## mpt51 MPT51/MPB51 antigen, Mycobacterium tuberculosis

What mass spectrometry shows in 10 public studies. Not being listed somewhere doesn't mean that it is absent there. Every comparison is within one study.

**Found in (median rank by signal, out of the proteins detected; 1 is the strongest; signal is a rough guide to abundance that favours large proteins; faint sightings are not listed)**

* cultured cells | no. 750 of 2100 (9 studies, middle half 240 to 910)

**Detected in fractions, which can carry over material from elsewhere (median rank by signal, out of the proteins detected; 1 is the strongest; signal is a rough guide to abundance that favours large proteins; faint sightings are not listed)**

* cultured cells, culture medium | no. 40 of 730 (1 study)

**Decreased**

* acid stress pH 4.5 vs pH 6.5, in cell lysate of Mycobacterium tuberculosis clinical isolate S169 cultures: 1.5-fold (n=3)